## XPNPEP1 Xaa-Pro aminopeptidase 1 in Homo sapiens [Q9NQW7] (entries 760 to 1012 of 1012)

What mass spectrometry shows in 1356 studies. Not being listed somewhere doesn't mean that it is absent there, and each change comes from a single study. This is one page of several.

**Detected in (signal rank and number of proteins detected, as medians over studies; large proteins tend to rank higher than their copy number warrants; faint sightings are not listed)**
• WaGa cells (Homo sapiens with Merkel cell polyomavirus): #2000 of 4200 (1 study)
• pancreatic cancer cells: #2500 of 6300 (3 studies, 1400 to 2800)
• HepaRG cells: #1500 of 2300 (2 studies, 1500 to 1600)
• regulatory T cells: #1800 of 3100 (1 study)
• pheochromocytoma cells: #1900 of 3600 (1 study)
• RT-112 cells: #1600 of 2600 (1 study)
• vertebra bone marrow: #2400 of 5400 (1 study)
• H1688 cells: #1500 of 2200 (1 study)
• HSMM-C3 cells: #2100 of 4100 (1 study)
• ES-2 cells: #2200 of 4800 (1 study)
• skin mast cells: #1800 of 2900 (1 study)
• fibroblastic foci: #1700 of 2700 (1 study)
• BxPC-3 cells: #1600 of 2400 (1 study)
• fibroblasts (Homo sapiens with Human betaherpesvirus 5): #2700 of 6900 (1 study)
• PL45 cells: #1600 of 2500 (1 study)
• mammary xenograft tumor (Homo sapiens with Mus musculus): #3000 of 8100 (1 study)
• stratum corneum: #2000 of 3500 (1 study)
• IGROV1 cells: #2400 of 5200 (1 study)
• meninges: #1800 of 2800 (2 studies, 1500 to 2000)
• intrahepatic cholangiocarcinoma cell lines: #1700 of 2700 (1 study)
• stem cell-derived islets: #2300 of 4700 (1 study)
• sensorimotor cortex: #1900 of 3200 (1 study)
• Flp-In T-REx 293 cells: #3100 of 8300 (1 study)
• adrenal medulla: #1700 of 2400 (1 study)
• vertebra: #2600 of 5700 (1 study)
• hESC-derived organoids: #2900 of 7200 (1 study)
• A549 cells (Homo sapiens with Human adenovirus C serotype 5): #2600 of 5600 (1 study)
• sonicate fluid: #1800 of 2700 (1 study)
• honeycomb cyst airway: #2100 of 3500 (1 study)
• skull: #2300 of 4200 (2 studies)
• motor cortex: #2000 of 3000 (1 study)
• C-28/I2 cells: #2300 of 3800 (1 study)
• carotid atherosclerotic plaque: #2400 of 4400 (1 study)
• RH36 cells: #2400 of 4300 (1 study)
• occipital artery: #2400 of 4200 (1 study)
• muscle-tendon tissue: #2100 of 3000 (1 study)
• pelvis: #2800 of 5400 (1 study)
• bile duct: #2700 of 4600 (1 study)
• kidney tubules: #2800 of 5000 (1 study)
• NCI-H23 cells: #3200 of 6100 (2 studies, 2300 to 4100)
• KMS-34 cells: #2800 of 4700 (1 study)
• craniopharyngioma: #2500 of 3600 (1 study)
• blastocyst: #3200 of 5800 (1 study)
• temporal artery: #2900 of 4200 (1 study)
• TIG-3 cells: #4000 of 6700 (1 study)

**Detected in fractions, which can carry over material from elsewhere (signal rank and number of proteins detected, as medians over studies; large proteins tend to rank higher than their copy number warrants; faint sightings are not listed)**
• angular gyrus, sarkosyl-insoluble fraction: #120 of 4000 (1 study)
• fibroblasts, cytosol: #170 of 6100 (1 study)
• fibroblasts, cytosol (Homo sapiens with Murine respirovirus): #190 of 5900 (1 study)
• seminal plasma, extracellular vesicles: #240 of 2200 (1 study)
• KM12L4a cells, culture medium: #270 of 2700 (1 study)
• retina, lysis buffer extract: #360 of 4400 (1 study)
• MHCCLM3 cells, extracellular vesicles: #230 of 1500 (1 study)
• DiFi cells, supermeres: #230 of 1100 (2 studies, 110 to 350)
• LS1034 cells, culture medium: #540 of 5700 (1 study)
• Brodmann area 39 cortex, sarkosyl-insoluble fraction: #280 of 1200 (1 study)
• Expi293F cells, extracellular vesicles: #440 of 2900 (1 study)
• blood serum, depleted of abundant proteins: #300 of 1200 (1 study)
• LNCaP cells, extracellular vesicles: #540 of 3800 (1 study)
• iPSC-derived astrocytes, extracellular vesicles: #530 of 3600 (1 study)
• MHCC97L cells, extracellular vesicles: #350 of 1500 (1 study)
• MDA-MB-231 cells, culture medium: #500 of 2800 (2 studies, 460 to 530)
• HCT116 cells, cytoplasm: #530 of 3200 (1 study)
• engineered vascular tissue, ECM-enriched extract (guanidine): #840 of 7800 (1 study)
• Jurkat cells, extracellular vesicles: #640 of 4100 (2 studies, 570 to 700)
• HEK293 cells, cytosol: #600 of 3500 (1 study)
• retina, RIPA buffer extract: #690 of 4600 (1 study)
• brain microvascular endothelial cells, extracellular vesicles: #480 of 2200 (2 studies, 410 to 540)
• iPSC-derived astrocytes, extracellular vesicles (Homo sapiens with JC polyomavirus): #620 of 3600 (1 study)
• SUIT-2 cells, culture medium: #460 of 1900 (1 study)
• U937 cells, culture medium: #480 of 2100 (1 study)
• nasal epithelial cells, mucus: #670 of 4000 (1 study)
• iPSC-derived cortical neurons, insoluble fraction: #600 of 3200 (1 study)
• engineered vascular tissue, soluble extract: #970 of 8100 (1 study)
• myotubes, culture medium: #540 of 2500 (1 study)
• bronchial epithelial cells, mucus: #700 of 4000 (1 study)
• HEK293F cells, cytoplasm: #850 of 5700 (1 study)
• bronchoalveolar lavage fluid, depleted of abundant proteins: #460 of 1700 (1 study)
• pancreatic ductal adenocarcinoma cells, secretome: #650 of 3100 (1 study)
• HEK293F cells, cytosol: #640 of 2900 (1 study)
• vascular smooth muscle cells, extracellular vesicles: #740 of 3900 (1 study)
• colorectal cancer cell lines, culture medium: #760 of 4100 (1 study)
• HBEC34-KT cells, culture medium: #860 of 5000 (1 study)
• pancreatic cancer cell lines, culture medium: #780 of 4100 (1 study)
• lung cancer cell lines, culture medium: #790 of 4100 (1 study)
• MDA-MB-231 cells, sheddome supernatant: #570 of 2100 (1 study)
• HUVEC, culture medium: #700 of 3100 (1 study)
• glioblastoma cells, culture medium: #620 of 2400 (1 study)
• IMR-90 cells, soluble fraction: #1100 of 7100 (1 study)
• cancer-associated fibroblasts, culture medium: #820 of 4100 (1 study)
• MDA-MB-231 cells, cytosol: #880 of 4200 (1 study)
• K562 cells, NP-40-soluble fraction: #1000 of 5400 (1 study)
• HCT116 cells, culture medium: #670 of 2400 (1 study)
• HEK293 cells, soluble fraction: #940 of 4300 (1 study)
• white matter, extracellular vesicles: #840 of 3500 (1 study)
• amniotic fluid, extracellular vesicles: #930 of 4100 (2 studies, 720 to 1100)
• Huh7 cells, cytoplasm: #1100 of 5700 (1 study)
• spinal cord, synaptoneurosomes: #1100 of 5500 (1 study)
• MOLM-14 cells, extracellular vesicles: #820 of 2800 (1 study)
• foreskin fibroblasts, cytoplasm: #1200 of 5900 (1 study)
• blood plasma, depleted of abundant proteins: #990 of 3900 (2 studies, 820 to 1200)
• HEK293T cells, microsomes: #1400 of 6400 (1 study)
• neuroblastoma xenograft, plasma membrane: #1200 of 4400 (1 study)
• colorectal cancer organoids, culture medium: #1100 of 3700 (1 study)
• SW480 cells, culture medium: #1300 of 5100 (1 study)
• cerebral cortex, synaptoneurosomes: #1400 of 5400 (1 study)

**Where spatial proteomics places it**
• cytosol: U2OS cells, Flp-In 293 cells, HFFF2 cells, HEK293 cells, SGBS adipocytes, SGBS preadipocytes, THP-1 cells, iNeurons, iPSC-CMs, CFBE41o- cells, A549 cells

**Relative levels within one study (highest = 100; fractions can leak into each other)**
• kidney cancer cell lines 100, haematopoietic and lymphoid cancer cell lines 96, stomach cancer cell lines 79, large intestine cancer cell lines 79, down to upper aerodigestive tract cancer cell lines 39
• HT-29 cells 100, RKO cells 70, induced pluripotent stem cells 48
• Kasumi-1 cells 100, OCI-AML5 cells 74, PL-21 cells 70, SKM-1 cells 69, down to SD-1 cells 30
• SK-MEL-1 cells 100, SH-4 cells 80, A375 cells 64, RPMI-7951 cells 38, down to SK-MEL-3 cells 26
• MN-60 cells 100, TALL-104 cells 93, MOLT-16 cells 74, COG-LL-394h cells 73, down to 697 cells 21
• COR-L24 cells 100, TT cells 76, KYSE-270 cells 42, SU.86.86 cells 33
• MKN cells 100, NUGC cells 50
• HUVEC 100, iPSC-derived endothelial cells 75, induced pluripotent stem cells 24
• RPE1 cells 100, HCT116 cells 76, U2OS cells 73, HEK293T cells 55
• PLC/PRF/5 cells 100, HuH-6 cells 77, SNU-182 cells 69, SNU-387 cells 68, down to Hep3B cells 29
• Jurkat cells 100, SK-MEL-2 cells 62, SK-MEL-147 cells 62, NCI-H2030 cells 61, down to K562 cells 38
• AsPC-1 cells 100, PANC-1 cells 82, HPAC cells 70, MIA PaCa-2 cells 50, down to SW1990 cells 36
• PLC/PRF/5 cells 100, Huh-6 cells 77, SNU-182 cells 69, SNU-387 cells 67, down to Hep3B cells 29
• GIN28 cells membranes 100, astrocytes membranes 57, GIN8 cells membranes 36, GIN31 cells membranes 12
• OVSAHO cells 100, KURAMOCHI cells 77, NIH:OVCAR-3 cells 72, JHOC-5 cells 63, down to IGROV1 cells 46
• fractions of neural stem cells: cytosol 100, whole 93, nucleus 24
• MOLM-16 cells 100, NOMO-1 cells 81, K562 cells 29
• terminal ileum 100, distal colon 47, proximal colon 44

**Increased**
• EBV infection (4 days) vs uninfected, in primary B cells isolated from human peripheral blood and cultured: 1.5× (n=3)
• EBV infection (7 days) vs uninfected, in primary B cells isolated from human peripheral blood and cultured: 1.6× (n=3)
• EBV infection (14 days) vs uninfected, in primary B cells isolated from human peripheral blood and cultured: 1.7× (n=3)
• EBV infection (28 days) vs uninfected, in primary B cells isolated from human peripheral blood and cultured: 1.6× (n=3)
• activated platelet-rich plasma vs platelet-poor plasma, in blood plasma fractions of elderly patients after depletion of abundant proteins: 1.6× (n=32)
• SARS-CoV-2 infection (24 h) vs mock, in human Calu-3 cells: 1.7× (n=3)
• day 25 vs day 0 of differentiation, in human cerebral organoids derived from stem cells: 1.4× (n=4)
• day 43 vs day 0 of differentiation, in human cerebral organoids derived from stem cells: 1.6× (n=4)
• day 70 vs day 0 of differentiation, in human cerebral organoids derived from stem cells: 1.9× (n=4)
• day 120 vs day 0 of differentiation, in human cerebral organoids derived from stem cells: 2.1× (n=4)
• subarachnoid hemorrhage vs control, in cerebrospinal fluid from human patients: 1.8× (n=4)
• cortical organoids (IDMA medium) vs undifferentiated iPSCs, in 10-week cortical organoids differentiated from human induced pluripotent stem cells vs human induced pluripotent stem cells (UCLiOO017-A-1 line): 3.4× (n=3)
• cortical organoids (BrainPhys medium) vs undifferentiated iPSCs, in 10-week cortical organoids differentiated from human induced pluripotent stem cells vs human induced pluripotent stem cells (UCLiOO017-A-1 line): 3.2× (n=3)
• 30 days of differentiation vs undifferentiated stem cells, in human neocortex-derived neuroepithelial stem cell cultures: 1.8× (n=3)
• 90 days of differentiation vs undifferentiated stem cells, in human neocortex-derived neuroepithelial stem cell cultures: 1.5× (n=3)
• 3D bioreactor vs 2D plate culture, exomeres, in conditioned medium of human DiFi colorectal cancer cells: 2.4× (n=3)
• MG132 vs DMSO in cysteine-free medium, in human HEK293T cells: 1.5× (n=4)
• day 12 of hepatogenic differentiation vs day 0 undifferentiated, in human induced pluripotent stem cells undergoing hepatogenic differentiation: 3.2× (n=4)
• day 12 of HC3X differentiation vs day 0 undifferentiated, in human induced pluripotent stem cells undergoing hepatogenic differentiation: 3.7× (n=4)
• day 20 of HC3X differentiation vs day 0 undifferentiated, in human induced pluripotent stem cells undergoing hepatogenic differentiation: 3.2× (n=4)
• serum-free substitute vs fetal bovine serum at seeding, 1 week culture, in 3D spheroids of primary human hepatocytes: 1.5× (n=4)
• PHD2 and GSTP1 double knockout vs control, in human HT29 colorectal cancer cells: 1.5× (n=3)
• ionizing radiation-induced senescence vs proliferating cells, in human hTERT RPE-1 retinal pigment epithelial cells: 1.8× (n=4)
• induced hepatocytes vs iPSCs, both control, in induced hepatocytes differentiated from human iPSCs in culture vs human induced pluripotent stem cells: 1.7× (n=5)
• Ngn2-induced neurons (18 days) vs hiPSCs, in human hiPSC-derived Ngn2-induced neurons vs human hiPSCs: 2.8× (n=2)
• day 8 vs day 0 of neuronal differentiation, in H9 human embryonic stem cells differentiating into induced neurons by NGN2 induction: 1.4× (n=2)
• day 10 vs day 0 of neuronal differentiation, in H9 human embryonic stem cells differentiating into induced neurons by NGN2 induction: 1.6× (n=2)
• day 12 vs day 0 of neuronal differentiation, in H9 human embryonic stem cells differentiating into induced neurons by NGN2 induction: 1.6× (n=2)
• 9 days of differentiation vs undifferentiated iPSCs, in human iPSC-derived NGN2-induced glial-free excitatory neurons (igNeurons) differentiated from iPSCs: 2.9× (n=3)
• day 40 neurons vs undifferentiated iPSCs, in human iPSC-derived NGN2-induced glial-free excitatory neurons (igNeurons) differentiated from iPSCs: 3.3× (n=3)
• day 7 of neuronal induction vs undifferentiated iPSCs, in human iPSC-derived cells carrying doxycycline-inducible NGN2, cultured feeder-free: 2× (n=3)
• day 14 of neuronal induction vs undifferentiated iPSCs, in human iPSC-derived cells carrying doxycycline-inducible NGN2, cultured feeder-free: 1.8× (n=3)
• day 60 vs day 5 of maturation, cTnC D65A mutant, in human iPSC-derived cardiomyocytes: 2.4× (n=3)
• iPSC-derived endothelial cells (day 21) vs undifferentiated iPSCs, in human iPSC-derived endothelial cells vs human induced pluripotent stem cells: 2.8× (n=3)
• day 17 of differentiation vs day 0, in human induced pluripotent stem cells differentiated into keratinocytes in culture: 1.6× (n=5)
• day 10 of neuronal differentiation vs undifferentiated iPSCs, in human KOLF2.1J iPSCs differentiated into neurons in culture: 1.8× (n=5)
• day 14 of neuronal differentiation vs undifferentiated iPSCs, in human KOLF2.1J iPSCs differentiated into neurons in culture: 2.2× (n=5)
• day 21 of neuronal differentiation vs undifferentiated iPSCs, in human KOLF2.1J iPSCs differentiated into neurons in culture: 2.4× (n=5)
• day 28 of neuronal differentiation vs undifferentiated iPSCs, in human KOLF2.1J iPSCs differentiated into neurons in culture: 2.3× (n=5)
• apical-out suspension culture vs Matrigel culture, both in differentiation medium for 6 days, in human jejunal enteroids derived from adult stem cells: 1.9× (n=4)
• differentiation day 3 (72 h) vs proliferating myoblasts (day -1), in immortalized human KM155C25 skeletal muscle satellite cells: 1.3× (n=3)
• differentiation day 4 (96 h) vs proliferating myoblasts (day -1), in immortalized human KM155C25 skeletal muscle satellite cells: 1.5× (n=3)
• severe alcohol-related hepatitis vs healthy liver, in RIPA-soluble protein fraction of human liver tissue: 1.7× (n=11)
• 10 nM R1881 vs ethanol vehicle, in human LNCaP cells grown in charcoal-stripped serum medium: 1.6× (n=3)
• day 15 of differentiation vs day 0, wild type, in human LUHMES cells differentiated towards neurons in culture: 4.1× (n=3)
• long-term estrogen-deprived (LTED) vs parental, both serum-starved and unstimulated, in human MCF7 breast cancer cells: 1.8× (n=3)
• tamoxifen-resistant (TAMR) vs parental, both serum-starved and unstimulated, in human MCF7 breast cancer cells: 1.6× (n=3)
• long-term estrogen-deprived (LTED) cells in their own estrogen-free medium vs parental cells in normal medium, in human MCF7 breast cancer cells: 1.7× (n=3)
• long-term estrogen deprivation vs parental regular medium, in human MCF7 breast cancer cells: 2× (n=3)
• palbociclib (7 days) vs DMSO, in serum-containing medium, in human MDA-MB-231 breast cancer cells: 1.7× (n=2)
• palbociclib (7 days) vs DMSO, serum-free medium for the last 24 h, in human MDA-MB-231 breast cancer cells: 1.7× (n=3)
• palbociclib (7 days) vs DMSO, in serum-free culture medium of human MDA-MB-231 breast cancer cells: 1.5× (n=3)
• doxycycline-induced EWSR1-FLI1 knockdown vs untreated, in human MHH-ES-1 Ewing sarcoma cells with doxycycline-inducible EWSR1-FLI1 shRNA: 2.4× (n=3)
• day 21 neural stem cells vs day 0 iPSCs, in 3D neural stem cell spheroids derived from human SBAD2 iPSCs by neural induction vs human SBAD2 induced pluripotent stem cells: 2.1× (n=5)
• BCL2 inhibitor (72 h) vs DMSO, in human high-grade serous ovarian cancer cells: 1.6× (n=3)
• JWJ-01-306 (5 days) vs DMSO, in human pancreatic ductal adenocarcinoma cells: 1.6× (n=3)
• day 59 duct-like organoids vs day 13 pancreatic progenitors, in pancreatic cells differentiated in vitro from human embryonic stem cell line HUES8: 1.5× (n=3)
• day 8 vs day 0 of neuronal induction, 2D culture, in human ReNcell neural stem cells differentiated into neurons: 1.5× (n=2)
• day 18 vs day 0 of neuronal induction, 2D culture, in human ReNcell neural stem cells differentiated into neurons: 1.6× (n=2)
• retinoic acid (7 days) vs vehicle, in human SH-SY5Y neuroblastoma cells: 1.9× (n=3)
• differentiated vs undifferentiated, wild type, in human SH-SY5Y neuroblastoma cells: 1.5× (n=3)
• retinoic acid then retinoic acid plus TPA in 10% FBS for 6 days vs undifferentiated, in human SH-SY5Y neuroblastoma cells: 1.7× (n=3)
• retinoic acid in 3% FBS for 6 days vs undifferentiated, in human SH-SY5Y neuroblastoma cells: 1.7× (n=3)
• retinoic acid then retinoic acid plus TPA in 3% FBS for 6 days vs undifferentiated, in human SH-SY5Y neuroblastoma cells: 1.8× (n=3)
• differentiation for 10 days vs undifferentiated, wild type, in human SH-SY5Y neuroblastoma cells: 1.6× (n=3)
• periprosthetic joint infection vs non-infectious arthroplasty failure, in sonicate fluid from arthroplasty components removed at revision surgery from people: 1.8× (n=24)
• SW620 vs SW480 cells, in human SW620 colorectal adenocarcinoma cells vs human SW480 colorectal adenocarcinoma cells: 1.5× (n=3)
• hypospermatogenesis vs obstructive azoospermia with normal spermatogenesis, in formalin-fixed paraffin-embedded testis biopsies from men with azoospermia: 2.1× (n=9)
• Sertoli cell only syndrome vs obstructive azoospermia with normal spermatogenesis, in formalin-fixed paraffin-embedded testis biopsies from men with azoospermia: 2.6× (n=9)
• 2% DMSO vs N2B27 medium without DMSO, in human naive pluripotent stem cells differentiated in 2D culture toward trophectoderm: 1.8×

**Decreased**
• thalidomide-degrader-resistant vs parental, in human A1847 ovarian cancer cells: 2× (n=4)
• term vs second trimester gestation, in extracellular vesicles isolated from human amniotic fluid: 2× (n=6)
• HIV-1 and SARS-CoV-2 co-infection vs mock, in primary human brain astrocytes cultured from healthy cortical tissue: 1.4× (n=3)
• adipogenic differentiation (14 days) vs undifferentiated, in human bone marrow-derived mesenchymal stromal cells expanded in culture: 2.7× (n=5)
• BT-549 triple-negative breast cancer cells vs non-tumorigenic MCF-10A cells, in human BT-549 breast cancer cells vs human MCF-10A breast epithelial cells: 2.6× (n=9)
• neoplastic parenchyma vs histologically healthy acinar parenchyma, in microdissected parenchymal regions of pancreas from pancreatic ductal adenocarcinoma patients: 2.3× (n=9)
• formalin fixation vs fresh-frozen, 120 min heat incubation, in human HEK293 cells: 73× (n=4)
• HNF4A DNA-binding domain deletion vs wild type, at day 9, in hepatic progenitor cells (day 9 of differentiation) derived from human embryonic stem cells: 1.8× (n=4)
• MG132 (from 2 h after infection) vs no MG132, in vaccinia virus infection at 12 h, in human HFFF-TERT fibroblasts: 1.4× (n=3)
• day 4 of differentiation vs day 0 iPSCs, in human Ff-I01 iPSCs differentiated into hepatocyte-like cells in 2D culture: 1.4× (n=2)
• day 7 of differentiation vs day 0 iPSCs, in human Ff-I01 iPSCs differentiated into hepatocyte-like cells in 2D culture: 3.2× (n=3)
• day 9 of differentiation vs day 0 iPSCs, in human Ff-I01 iPSCs differentiated into hepatocyte-like cells in 2D culture: 2.2× (n=3)
• day 11 of differentiation vs day 0 iPSCs, in human Ff-I01 iPSCs differentiated into hepatocyte-like cells in 2D culture: 2.1× (n=3); this study has 2 more such comparisons
• chronic BRAF-inhibitor resistant vs parental, both DMSO-treated, in human K029A melanoma cells: 2.7× (n=3)
• classical Hodgkin lymphoma cells vs small lymphocytic lymphoma cells, in laser-microdissected cells from FFPE lymph node tissue of a patient with composite lymphoma: 2.1× (n=4, technical repeats)
• PLXNB2 siRNA knockdown vs control siRNA, both as clusters, in human MDA-MB-231 breast cancer cells: 1.5× (n=3)
• acinar cell carcinoma vs normal, in formalin-fixed paraffin-embedded pancreas tissue from people: 3.6× (n=9)
• pancreatoblastoma vs normal, in formalin-fixed paraffin-embedded pancreas tissue from people: 3.5× (n=9)
• pancreatic ductal adenocarcinoma vs normal, in formalin-fixed paraffin-embedded pancreas tissue from people: 4.6× (n=9)
• 5 uM brequinar (24 h) vs DMSO, in human PaTu-8902 pancreatic cancer cells: 1.4× (n=3)
• 500 nM brequinar (7 days) vs DMSO, in human PaTu-8902 pancreatic cancer cells: 1.4× (n=3)
• leiomyosarcoma vs undifferentiated pleomorphic sarcoma, in formalin-fixed paraffin-embedded soft tissue sarcoma tumours from patients: 1.7× (n=10)
• TBXT-inhibiting DARPin D4 vs control DARPin E3_5, both with non-targeting sgRNA, in human UM-Chor1 chordoma cells expressing Cas9: 1.6× (n=3)

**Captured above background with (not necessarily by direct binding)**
• FLAG-AK2 pull-down vs empty vector pull-down, both SDA crosslinked in cells, in anti-FLAG pull-downs from human 293 cells transfected with FLAG-AK2 vs anti-FLAG pull-downs from human 293 cells transfected with empty vector: 2.6× (n=3)
• anti-IGF2BP3 pull-down vs control IgG, DMSO vehicle, in anti-IGF2BP3 or control IgG immunoprecipitates from human HCT116 cells: 270× (n=3)
• anti-IGF2BP3 pull-down vs control IgG, tunicamycin, in anti-IGF2BP3 or control IgG immunoprecipitates from human HCT116 cells: 250× (n=3)
• anti-IGF2BP3 pull-down with RNase wash vs control IgG, DMSO vehicle, in anti-IGF2BP3 or control IgG immunoprecipitates from human HCT116 cells: 240× (n=3)
• APEX2-ULK1 vs APEX2 alone, both with non-targeting siRNA, in APEX2 proximity-labelling streptavidin pull-downs from human HEK293 Flp-In T-REx cells: 5.3× (n=3)
• APEX2-ULK1 vs APEX2 alone, both with FIP200 siRNA, in APEX2 proximity-labelling streptavidin pull-downs from human HEK293 Flp-In T-REx cells: 3.6× (n=3)
• anti-TOMM20 antibody vs control IgG, in antibody-guided proximity-labeling pull-downs from human HEK293T cells: 8.6× (n=3)
• probe CQ73 vs DMSO without probe, in neutravidin pull-downs of click-biotinylated lysates from human HEK293T cells: 11× (n=2)

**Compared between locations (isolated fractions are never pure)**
• late vs early endosomes, infected without amphotericin B, in Homo sapiens A549 cells: 3.2× higher (n=3)
• density fraction 4 (endo-lysosomal-enriched EVs) vs fraction 1 (plasma membrane-enriched EVs), in extracellular vesicles isolated by density gradient from postmortem brain tissue of individuals with Alzheimer's disease: 1.8× lower (n=8)
• density fraction 7 (mitochondria-enriched EVs) vs fraction 4 (endo-lysosomal-enriched EVs), in extracellular vesicles isolated by density gradient from postmortem brain tissue of individuals with Alzheimer's disease: 1.5× lower (n=8)
• density fraction 8 vs fraction 1, in extracellular vesicles isolated by density gradient from postmortem brain tissue of individuals with Alzheimer's disease: 2.1× lower (n=5)
• nucleus vs cytosol, resting cells, in Homo sapiens CD4+ T cells: 4.1× lower (n=3)
• membrane/organelle fraction vs cytosol, resting cells, in Homo sapiens CD4+ T cells: 3.1× lower (n=3)
• isolated cerebral vessels vs bulk cortical tissue, in cortical brain tissue of healthy adult humans: 5.1× lower (n=4)
• nucleus vs cytoplasm in mock-infected cells, in Homo sapiens cultured cells: 23× lower (n=4)
• exomeres vs extracellular vesicle pellet, 3D culture, in conditioned medium of human DiFi colorectal cancer cells: 5.7× higher (n=3)
• fibroblasts vs embryonic stem cells, in Homo sapiens: 2.5× lower (n=3)
• fibroblasts vs iPSCs, in Homo sapiens: 1.6× higher (n=3)
• foreskin fibroblasts vs HS980 embryonic stem cells, in Homo sapiens: 1.3× higher (n=3)
• nuclear vs cytoplasmic fraction, mock-infected, in Homo sapiens foreskin fibroblasts: 5.3× lower (n=3)
• nuclear fraction vs cytoplasmic fraction, in Homo sapiens HEK293F cells: 15× lower (n=4)
• microsomes vs cell lysate, in human HEK293T cells expressing cleavable epitope-tagged REEP5: 1.3× lower (n=3)
• microsomes vs cell lysate, in human HEK293T cells expressing cleavable epitope-tagged SEC61b: 1.6× lower (n=3)
• HT-29 cells vs iPSCs, in Homo sapiens: 2.1× higher (n=3)
• HUVECs vs iPSCs, in Homo sapiens: 3.4× higher (n=3)
• liver sinusoidal endothelial cells vs hepatocytes, in Homo sapiens: 5.5× higher (n=3)
• MCF-7 vs HEK293 cells, in Homo sapiens: 1.7× lower (n=3)
• monocytes vs CD8+ T cells, in Homo sapiens: 2.9× higher (n=4)
• nucleus vs whole cell input, in human neural stem cells: 3.5× lower (n=4)
• nucleus vs cytosol, in human neural stem cells: 4× lower (n=4)
• hSYN1::dTomato+ neurons vs SOX2::EGFP+ progenitors at day 120, in Homo sapiens: 1.4× higher (n=3)
• islets vs exocrine tissue, non-pregnant, in Homo sapiens: 3.3× lower (n=6)
• RKO cells vs iPSCs, in Homo sapiens: 1.5× higher (n=3)
• subacromial bursa vs supraspinatus tendon, in Homo sapiens: 1.6× lower (n=7)

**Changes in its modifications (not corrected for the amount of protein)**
• T168 and/or S177 phosphorylation (Q9NQW7): cisplatin for 24 h vs untreated, V5 control cells, in human OVCAR5 ovarian cancer cells: 2.2× lower (n=4)